Sus scrofa proteasome subunit beta type-2 (XP_020951579.1)

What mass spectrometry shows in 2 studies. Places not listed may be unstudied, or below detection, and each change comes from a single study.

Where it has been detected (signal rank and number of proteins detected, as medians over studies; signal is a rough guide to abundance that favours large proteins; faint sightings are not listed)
muscle satellite cells [rank 860 of 2700 (1 study)]
skeletal muscle [rank 1200 of 2100 (1 study)]
skeletal muscle (thigh) [rank 1200 of 1700 (1 study)]